C14C10.5, Proteasome activator complex subunit 4, Caenorhabditis elegans

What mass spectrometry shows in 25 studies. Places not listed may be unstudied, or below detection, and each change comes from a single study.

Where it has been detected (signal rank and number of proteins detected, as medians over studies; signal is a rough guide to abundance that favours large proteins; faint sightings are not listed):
embryo: no. 350 of 1900 (1 study)
young adult: no. 600 of 5200 (2 studies, 570 to 620)
adult worm: no. 380 of 2100 (1 study)
dauer larva: no. 710 of 3100 (1 study)
whole animal: no. 880 of 4700 (4 studies, 640 to 1400)
larva: no. 800 of 3300 (1 study)
whole body: no. 1200 of 4900 (6 studies, 600 to 1900)
whole organism: no. 1300 of 4100 (6 studies, 840 to 2100)
L4 larva: no. 940 of 1700 (1 study)
gonad: no. 1300 of 2500 (1 study)

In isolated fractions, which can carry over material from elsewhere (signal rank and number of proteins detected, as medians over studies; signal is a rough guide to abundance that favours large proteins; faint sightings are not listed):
whole animal, insoluble fraction: no. 630 of 3900 (1 study)
whole-animal lysate, insoluble fraction: no. 550 of 2700 (1 study)

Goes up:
adult day 10 vs adult day 1, in single whole adult Caenorhabditis elegans worms: 1.8× (n=10)
adult day 5 vs adult day 1, in single whole adult Caenorhabditis elegans worms: 1.5× (n=11)

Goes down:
added Sip1 vs no added chaperone, in soluble fraction of lysate from non-synchronized hsp-17 deletion Caenorhabditis elegans heated at 37 °C: 2.7× (n=4)

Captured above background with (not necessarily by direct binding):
anti-Lys48-linked polyubiquitin IP vs anti-FLAG control IP, in immunoprecipitates from wild-type Caenorhabditis elegans at day 5 of adulthood: quantified only in K48 polyUb IP (n=3)

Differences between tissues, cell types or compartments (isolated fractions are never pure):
gonad vs intestine, tissue pooled from five worms, in Caenorhabditis elegans: 4.7× higher (n=4)